**Vanillic acid**

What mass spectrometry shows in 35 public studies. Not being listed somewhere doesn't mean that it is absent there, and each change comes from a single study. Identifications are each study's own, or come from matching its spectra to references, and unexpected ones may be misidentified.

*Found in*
urine (Homo sapiens)	5 studies
feces (Homo sapiens)	4 studies
blood plasma (Homo sapiens)	2 studies
cecal contents (Mus musculus)	2 studies
cultured cells (Acinetobacter johnsonii)	1 study
cultured cells (Acinetobacter radioresistens)	1 study
duodenum (Canis lupus familiaris)	1 study
ileum (Canis lupus familiaris)	1 study
colon (Canis lupus familiaris)	1 study
rectum (Canis lupus familiaris)	1 study
fruit (Eriobotrya japonica)	1 study
feces (Felis catus)	1 study
edible part (Glycine max)	1 study
cerebrospinal fluid (Homo sapiens)	1 study
blood serum (Homo sapiens)	1 study
blood plasma (Macaca mulatta)	1 study
colonized wood (Mucidula mucida with Fagus sylvatica)	1 study
cecal contents (Mus musculus with Bacteroides thetaiotaomicron with Clostridium sporogenes with Escherichia coli)	1 study
cecal contents (Mus musculus with Bacteroides thetaiotaomicron with Clostridium sporogenes with Escherichia coli with Clostridioides difficile)	1 study
blood serum (Mus musculus)	1 study
blood serum (Mus musculus with Bacteroides thetaiotaomicron with Collinsella aerofaciens with Eubacterium rectale with Parabacteroides distasonis with Edwardsiella tarda)	1 study
blood serum (Mus musculus with Bacteroides thetaiotaomicron with Collinsella aerofaciens with Eubacterium rectale with Parabacteroides distasonis with Edwardsiella tarda with Clostridium sporogenes)	1 study
cecum (Mus musculus with Escherichia coli)	1 study
cecum (Mus musculus)	1 study
bladder (Mus musculus)	1 study
tongue (Mus musculus)	1 study
kidney (Mus musculus)	1 study
liver (Mus musculus)	1 study
stomach contents (Mus musculus)	1 study
distal small intestine contents (Mus musculus)	1 study
colon contents (Mus musculus)	1 study
feces (Mus musculus)	1 study
feces (Mus musculus with Limosilactobacillus reuteri)	1 study
edible part (Musa acuminata)	1 study
edible part (Ocimum basilicum)	1 study
edible part (Olea europaea)	1 study
whole plant (Oryza sativa)	1 study
leaf (Panicum maximum)	1 study
edible part (Phaseolus vulgaris)	1 study
fruit (Phoenix dactylifera)	1 study
blood serum (Rattus norvegicus)	1 study
open ocean surface seawater (microbial community)	1 study
feces (microbial community with Canis lupus familiaris)	1 study
feces (microbial community with Homo sapiens)	1 study

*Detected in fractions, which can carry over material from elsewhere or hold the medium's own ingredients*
cultured cells, culture medium (Acinetobacter johnsonii)	1 study
cultured cells, culture medium (Acinetobacter radioresistens)	1 study
HL-1 cells, culture medium (Mus musculus)	1 study
reactor water, culture medium (microbial community)	1 study

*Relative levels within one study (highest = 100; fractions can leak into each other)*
Canis lupus familiaris: rectum 100, colon 42, ileum 32, duodenum 14

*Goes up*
amoxicillin vs vehicle, in luminal contents of the cecum of C57BL/6 mice: 9× (n=6)
amoxicillin vs vehicle, in luminal contents of the colon of C57BL/6 mice: 3.3× (n=5)
6 h stretch vs no stretch, MuRF1 shRNA, in culture medium of HL-1 atrial cardiomyocyte cells transduced with MuRF1 shRNA adenovirus: 1.6× (n=6)
4-day vegetarian diet vs habitual omnivorous diet, in urine of healthy omnivorous adult women: 2× (n=35)

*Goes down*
clindamycin with placebo (days 26-28) vs baseline, in feces of healthy adult domestic shorthair cats: 2.8× (n=8)
clindamycin with synbiotic (days 26-28) vs baseline, in feces of healthy adult domestic shorthair cats: 2.5× (n=8)
conventional microbiota vs germ-free, in feces of adult male Swiss Webster mice: 2.4× (n=3)
week 4 vs week 1 after diagnosis, in stool of people with primary Clostridioides difficile infection: 2× (n=36)
18:00 vs 06:00 sampling time, in particulate microbial community from surface seawater (15 m) of the North Pacific Subtropical Gyre: 2.3× (n=21)

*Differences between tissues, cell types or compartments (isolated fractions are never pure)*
colon vs ileum, in intestinal contents of healthy adult dogs: 2.9× higher (n=6)